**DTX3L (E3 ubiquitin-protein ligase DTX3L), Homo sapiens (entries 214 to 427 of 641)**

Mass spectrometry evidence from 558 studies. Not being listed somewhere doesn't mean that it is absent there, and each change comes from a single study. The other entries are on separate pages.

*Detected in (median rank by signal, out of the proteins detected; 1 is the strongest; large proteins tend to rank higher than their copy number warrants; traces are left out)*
HT-1080 cells; no. 3000 of 6600 (4 studies, 2400 to 3800)
hepatocyte spheroids; no. 2000 of 3100 (1 study)
U251 cells; no. 3000 of 6600 (2 studies, 2200 to 3800)
NCI-H1975 cells; no. 2800 of 5500 (2 studies, 2000 to 3500)
breast tumor; no. 2500 of 4600 (5 studies, 1400 to 2800)
bronchial epithelial cells (Homo sapiens with Severe acute respiratory syndrome-related coronavirus); no. 2800 of 5400 (1 study)
Calu-3 cells; no. 3200 of 7400 (2 studies, 3200 to 3300)
low-density neutrophils; no. 2100 of 3200 (1 study)
synovial fibroblasts; no. 2900 of 6000 (1 study)
RS4;11 cells; no. 2900 of 5800 (1 study)
breast; no. 3100 of 6600 (2 studies, 2000 to 4100)
esophagus; no. 2900 of 5800 (3 studies, 1300 to 2900)
LPS141 cells; no. 3400 of 8200 (1 study)
neutrophils; no. 2400 of 3900 (2 studies, 1900 to 2900)
AsPC-1 cells; no. 3100 of 6700 (1 study)
THP-1 cells; no. 2900 of 5900 (9 studies, middle half 2100 to 3700)
TIG-3 cells; no. 3100 of 6700 (1 study)
cancer-associated fibroblasts; no. 3100 of 6700 (2 studies, 2000 to 4200)
HUVEC; no. 3000 of 6300 (4 studies, 1300 to 5200)
MCF7 cells; no. 3300 of 7200 (12 studies, middle half 2600 to 3500)
Huh7 cells (Homo sapiens with Severe acute respiratory syndrome coronavirus 2); no. 2900 of 5900 (2 studies, 1300 to 4600)
colon mucosa; no. 2600 of 4600 (2 studies)
monocyte-derived mature dendritic cells (Homo sapiens with Human alphaherpesvirus 1); no. 2400 of 3900 (1 study)
leukemic stem/progenitor cells; no. 3400 of 7800 (1 study)
LM2 cells; no. 3300 of 7400 (1 study)
PEER cells; no. 2300 of 3400 (1 study)
pancreatic islets; no. 3000 of 5800 (2 studies, 2400 to 3600)
KURAMOCHI cells; no. 2800 of 5100 (1 study)
glioblastoma cells; no. 3300 of 7200 (3 studies, 1900 to 4200)
proximal tubular epithelial cells; no. 3100 of 6400 (1 study)
monocyte-derived mature dendritic cells (Homo sapiens with Human alphaherpesvirus 2); no. 2400 of 3900 (1 study)
RPMI-8226 cells; no. 3100 of 6200 (2 studies, 960 to 5200)
MOLT-16 cells; no. 2300 of 3400 (1 study)
THP-1 cells (Homo sapiens with Semliki Forest virus); no. 2800 of 4900 (1 study)
bronchial epithelial cells; no. 2900 of 5500 (1 study)
SW1463 cells; no. 3700 of 8600 (1 study)
MUTZ-3 cells; no. 2600 of 4200 (1 study)
peripheral blood leukemia cells; no. 3000 of 5600 (3 studies, 2800 to 3000)
ARPE-19 cells; no. 3600 of 8300 (1 study)
skin organoid epidermis; no. 3400 of 7100 (1 study)
ileum; no. 2400 of 3500 (1 study)
patient-derived tumoroids; no. 3300 of 6600 (1 study)
SK-OV-3 cells; no. 2700 of 4400 (2 studies, 2200 to 3100)
skin; no. 2800 of 4700 (3 studies, 2300 to 3100)
HMC3 cells; no. 3700 of 8200 (1 study)
ML-2 cells; no. 3100 of 5800 (1 study)
CCRF-CEM cells; no. 2500 of 3600 (1 study)
retinal pigment epithelium; no. 3400 of 7100 (1 study)
nasal epithelium ALI culture; no. 2700 of 4300 (1 study)
MDA-MB-231 cells; no. 3500 of 7300 (8 studies, middle half 3200 to 4000)
Hs 578T cells; no. 3100 of 5600 (2 studies, 2400 to 3700)
peripheral blood AML blasts; no. 3000 of 5500 (1 study)
granulosa cells; no. 3100 of 5700 (1 study)
HEL cells; no. 3100 of 5500 (1 study)
OECM-1 cells; no. 3400 of 6700 (1 study)
HFFF-TERT fibroblasts (Homo sapiens with Human betaherpesvirus 5); no. 3500 of 7000 (2 studies, 2200 to 4800)
SKOV3-IP1 cells; no. 3300 of 6300 (1 study)
MCF10A cells; no. 3800 of 8400 (2 studies, 3500 to 4200)
MDA-MB-415 cells; no. 2600 of 4000 (1 study)
bone marrow mesenchymal stem cells; no. 3500 of 7100 (1 study)
GP2d cells; no. 3300 of 6200 (1 study)
A375 cells; no. 3700 of 8000 (5 studies, 3100 to 5100)
exocrine pancreas; no. 3200 of 5800 (2 studies, 2800 to 3600)
urinary bladder; no. 2800 of 4600 (1 study)
gastric cancer cell lines; no. 3600 of 7500 (1 study)
HFFF2 cells (Homo sapiens with Human betaherpesvirus 5); no. 3500 of 6800 (1 study)
vertebra bone marrow; no. 3100 of 5400 (1 study)
dental pulp stem cells; no. 2800 of 4400 (1 study)
liver sinusoidal endothelial cells; no. 3500 of 6800 (1 study)
LX-2 cells; no. 3600 of 7300 (2 studies, 3300 to 3900)
liver metastasis; no. 3600 of 7000 (1 study)
pelvis bone marrow; no. 3200 of 5500 (1 study)
bladder cancer cell lines; no. 3000 of 4900 (1 study)
HEL92.1.7 cells; no. 3300 of 5800 (1 study)
HBEC3-KT cells; no. 2900 of 4600 (1 study)
HFF-1 cells; no. 3700 of 7200 (2 studies, 3600 to 3700)
colorectal cancer organoids; no. 3400 of 6300 (2 studies, 2600 to 4300)
EA.hy926 cells; no. 3900 of 7900 (2 studies, 3600 to 4100)
VCaP cells; no. 3400 of 6300 (2 studies, 3300 to 3600)
kidney cortex; no. 3400 of 6200 (1 study)
bile duct; no. 3000 of 4600 (1 study)
PC-3 cells; no. 3700 of 7200 (6 studies, 2700 to 4900)
fibroblasts (Homo sapiens with human cytomegalovirus); no. 3600 of 6600 (1 study)
RCC4 cells; no. 3500 of 6300 (1 study)
Mono-Mac-6 cells; no. 3400 of 6000 (1 study)
T47D cells; no. 3700 of 6900 (1 study)
glioma stem cells; no. 4100 of 8500 (2 studies, 3800 to 4300)
KM12C cells; no. 3600 of 6800 (1 study)
dermal microvascular endothelial cells; no. 3600 of 6500 (1 study)
AGS cells; no. 3200 of 5300 (3 studies, 2700 to 3600)
foreskin fibroblasts; no. 3800 of 7200 (1 study)
MelJuSo cells; no. 3700 of 6700 (1 study)
SK-MEL-147 cells; no. 4000 of 8000 (1 study)
cancer cell lines; no. 3900 of 7300 (1 study)
A549 cells; no. 3900 of 7400 (13 studies, middle half 2700 to 5000)
Jurkat cells; no. 3700 of 6700 (10 studies, middle half 3500 to 4300)
CaOV3 cells; no. 3300 of 5000 (1 study)
pancreas; no. 3600 of 6200 (1 study)
BLM cells; no. 4100 of 7700 (1 study)
BJ-5ta cells; no. 3700 of 6400 (1 study)
PL-21 cells; no. 3500 of 5700 (1 study)
EOL-1 cells; no. 3600 of 5900 (1 study)
stem cell-derived islets; no. 3200 of 4700 (1 study)
OVSAHO cells; no. 3300 of 5000 (1 study)
pancreatic cancer cells; no. 4000 of 7000 (2 studies, 3400 to 4600)
Huh7 cells; no. 4200 of 7900 (6 studies, 2400 to 6600)
KM12 cells; no. 3500 of 5500 (2 studies, 2800 to 4300)
K029A cells; no. 3900 of 6600 (1 study)
BT-474 cells; no. 4300 of 8000 (2 studies, 3900 to 4700)
NCI-H292 cells; no. 3700 of 6000 (1 study)
SH-SY5Y cells; no. 4700 of 9400 (3 studies, 4300 to 6500)
MM6 cells; no. 3700 of 5900 (1 study)
H441 cells; no. 4300 of 7700 (2 studies, 4200 to 4400)
embryonic stem cells; no. 4700 of 9200 (2 studies, 4600 to 4800)
osteosarcoma cells; no. 4100 of 7100 (1 study)
22Rv1 cells; no. 3500 of 5200 (1 study)
HEK293T cells; no. 4100 of 6800 (2 studies, 3200 to 5000)
SIG-M5 cells; no. 3800 of 5800 (1 study)
Ewing sarcoma cells; no. 4200 of 7300 (1 study)
craniopharyngioma; no. 3600 of 5300 (1 study)
NB1 cells; no. 4600 of 8300 (2 studies, 3300 to 5800)
K562 cells; no. 4500 of 8100 (1 study)
COR-L24 cells; no. 4700 of 8500 (1 study)
EBC-1 cells; no. 4300 of 7100 (1 study)
MM1 cells; no. 3900 of 5900 (1 study)
RKO cells; no. 4300 of 7000 (1 study)
colon organoids; no. 4400 of 7500 (1 study)
KM12SM cells; no. 4200 of 6700 (1 study)
OCI-AML2 cells; no. 4000 of 6100 (1 study)
QBI-293 cells; no. 4300 of 7000 (1 study)
LNCaP cells; no. 4200 of 6600 (3 studies, 3700 to 4400)
transplanted colon organoids; no. 4300 of 6700 (1 study)
colon goblet cells; no. 4300 of 6800 (1 study)
HepG2 cells; no. 4800 of 8200 (7 studies, 810 to 5900)
NCI-H660 cells; no. 5100 of 9500 (1 study)
HCT116 cells; no. 4800 of 8000 (6 studies, 4100 to 4900)
MD55A3 cells; no. 4600 of 7700 (1 study)
PANC-1 cells; no. 4500 of 7200 (4 studies, 2000 to 4800)
HUVEC-CS cells; no. 4100 of 5900 (1 study)
bone marrow mesenchymal stromal cells; no. 4100 of 5800 (1 study)
jejunal enterocytes; no. 4200 of 6200 (1 study)
hepatic stellate cells; no. 4400 of 6400 (1 study)
MV4-11 cells; no. 4700 of 7400 (3 studies, 2500 to 5100)
articular chondrocytes; no. 4700 of 7200 (1 study)
HEK293 cells; no. 5100 of 8700 (7 studies, 4100 to 5700)
enteroids; no. 4400 of 6300 (1 study)
SW480 cells; no. 5100 of 8500 (3 studies, 4800 to 5200)
SW620 cells; no. 4900 of 7900 (1 study)
MFM223 and MDA-MB-231 cells; no. 4600 of 6900 (1 study)
cultured cancer cells; no. 5100 of 8300 (1 study)
iPSC-derived endothelial cells; no. 4600 of 6700 (1 study)
293T cells; no. 4900 of 7600 (1 study)
293T cells (Homo sapiens with Severe acute respiratory syndrome coronavirus 2); no. 5000 of 7600 (1 study)
induced pluripotent stem cells; no. 5000 of 7500 (2 studies, 4900 to 5100)
liver endothelial cells; no. 5300 of 8400 (1 study)
HAP1 cells; no. 5200 of 8100 (4 studies, 4000 to 5800)
endothelial colony forming cells; no. 5300 of 8300 (1 study)
PSN1 cells; no. 5500 of 8900 (1 study)
kidney endothelial cells; no. 5400 of 8500 (1 study)
U-87 MG cells; no. 5200 of 7900 (2 studies, 4900 to 5400)
embryoid bodies; no. 5700 of 9500 (1 study)
prostate cancer cells; no. 5800 of 9600 (1 study)
aortic endothelial cells; no. 5600 of 8600 (1 study)
lung endothelial cells; no. 5600 of 8500 (1 study)
D283 Med cells; no. 5900 of 9600 (1 study)
cardiac endothelial cells; no. 5800 of 8400 (1 study)
lentoid bodies; no. 5900 of 8700 (1 study)

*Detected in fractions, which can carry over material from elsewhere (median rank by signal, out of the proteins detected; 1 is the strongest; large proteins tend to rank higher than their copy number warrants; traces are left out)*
P493-6 cells, membranes; no. 260 of 2700 (1 study)
fibroblasts, organelles (Homo sapiens with Murine respirovirus); no. 550 of 6700 (1 study)
fibroblasts, nucleus (Homo sapiens with Murine respirovirus); no. 1300 of 6600 (1 study)
fibroblasts, organelles; no. 1300 of 6700 (1 study)

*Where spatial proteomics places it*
nucleus; U2OS cells, liver, SGBS adipocytes

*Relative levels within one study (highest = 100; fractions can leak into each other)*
upper aerodigestive tract cancer cell lines 100, biliary tract cancer cell lines 85, pancreas cancer cell lines 76, central nervous system cancer cell lines 71, down to soft tissue cancer cell lines 26
HBMEC/ciB cells crude membranes 100, HBMEC/ciB cells plasma membrane 72, hCMEC/D3 cells crude membranes 18, hCMEC/D3 cells plasma membrane 13
HCC70 cells 100, HCC1937 cells 68, BT-549 cells 62, HCC1187 cells 53, down to SK-BR-3 cells 18
hepatocytes 100, Kupffer cells 61, liver sinusoidal endothelial cells 10, hepatic stellate cells 9
foreskin fibroblasts 100, induced pluripotent stem cells 23, embryoid bodies 7
HT-29 cells 100, RKO cells 37, induced pluripotent stem cells 28
SET-2 cells 100, KG-1 cells 95, KG-1a cells 90, RS4;11 cells 49, down to SKM-1 cells 6
SK-MEL-3 cells 100, SH-4 cells 83, RPMI-7951 cells 53, A375 cells 49, down to G-361 cells 27
COG-LL-394h cells 100, TALL-104 cells 93, MHH-CALL-4 cells 79, 380 cells 73, down to A3 cells 29
SU.86.86 cells 100, KYSE-270 cells 93, TT cells 76, COR-L24 cells 33
HUVEC 100, iPSC-derived endothelial cells 6, induced pluripotent stem cells 2
U2OS cells 100, RPE1 cells 70, HCT116 cells 28, HEK293T cells 15
SNU-387 cells 100, PH5CH hepatocytes 92, HuH-6 cells 81, HuH-1 cells 81, down to SNU-182 cells 13
A431 cells 100, SK-MEL-2 cells 58, LPS141 cells 27, NCI-H1975 cells 26, down to K562 cells 6
Panc 10.05 cells 100, SW1990 cells 86, PANC-1 cells 36, HPAC cells 36, down to AsPC-1 cells 18
GAMG cells 100, U2OS cells 62, MCF7 cells 56, LNCaP cells 50, down to K562 cells 7
SNU-387 cells 100, PH5CM-LTb1 cells 92, PH5CH cells 91, PH5CH-LTm cells 89, down to SNU-182 cells 13
NIH:OVCAR-3 cells 100, KURAMOCHI cells 42, A2780 cells 41, CaOV3 cells 32, down to IGROV1 cells 9
MOLM-16 cells 100, NOMO-1 cells 76, K562 cells 10

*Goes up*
PR8 wild-type influenza A virus infection vs mock [human A549 cells]: 2.7-fold (n=6)
NS1 G184R vs NS1 G184 virus (F103/M106 background) [human A549 cells]: 1.6-fold (n=6)
NS1 G184R vs NS1 G184 virus (dsRNA-binding mutant, F103/M106 background) [human A549 cells]: 1.6-fold (n=6)
IFNα (500 U/ml, 16 h) vs no IFNα, in V5-EGFP expressing cells [human A549 cells expressing doxycycline-induced V5-tagged proteins]: quantified only in EGFP IFN (n=3)
bleomycin (60 ug/mL, 72 h) vs DMSO control [human A549 lung adenocarcinoma cells]: 1.7-fold (n=5)
influenza A virus infection (18 h) vs mock [human A549 cells]: 3.1-fold (n=3)
wild-type IFN-beta 1x vs mock [human A549 lung epithelial cells carrying an ISG15-promoter Renilla reporter (AIR cells)]: 4.3-fold (n=3)
wild-type IFN-beta 10x vs mock [human A549 lung epithelial cells carrying an ISG15-promoter Renilla reporter (AIR cells)]: 8.5-fold (n=3)
IFN-beta deltaS13 1x vs mock [human A549 lung epithelial cells carrying an ISG15-promoter Renilla reporter (AIR cells)]: 6.9-fold (n=3)
IFN-beta deltaS13 10x vs mock [human A549 lung epithelial cells carrying an ISG15-promoter Renilla reporter (AIR cells)]: 9.7-fold (n=3)
IFN-beta deltaS13 vs wild-type IFN-beta, both at 1x dose [human A549 lung epithelial cells carrying an ISG15-promoter Renilla reporter (AIR cells)]: 1.6-fold (n=3)
nsp15 H235A EndoU mutant vs wild-type SARS-CoV-2 (72 h) [human stem cell-derived lung alveolar type II epithelial cells]: 1.9-fold (n=3)
nsp15 K290A EndoU mutant vs wild-type SARS-CoV-2 (72 h) [human stem cell-derived lung alveolar type II epithelial cells]: 1.8-fold (n=3)
TGS1 knockdown vs control shRNA [human acute myeloid leukaemia cells]: 1.8-fold (n=3)
interferon-gamma vs untreated [immortalized fetal human astrocytes (SV40)]: 2.7-fold (n=3)
EBV infection (2 days) vs uninfected [primary B cells isolated from human peripheral blood and cultured]: 1.6-fold (n=3)
EBV infection (4 days) vs uninfected [primary B cells isolated from human peripheral blood and cultured]: 1.7-fold (n=3)
EBV infection (7 days) vs uninfected [primary B cells isolated from human peripheral blood and cultured]: 1.6-fold (n=3)
EBV infection (14 days) vs uninfected [primary B cells isolated from human peripheral blood and cultured]: 1.4-fold (n=3)
interferon gamma vs untreated [human blood outgrowth endothelial cells grown in culture]: 6-fold (n=3)
interferon gamma vs untreated [cultured human brain endothelial cells]: 5.8-fold (n=3)
triple-negative breast tumor vs matched adjacent non-tumor tissue [surgically resected breast tissue from patients with triple-negative breast cancer]: 2.1-fold (n=9)
BT-549 triple-negative breast cancer cells vs non-tumorigenic MCF-10A cells [human BT-549 breast cancer cells vs human MCF-10A breast epithelial cells]: 6.5-fold (n=9)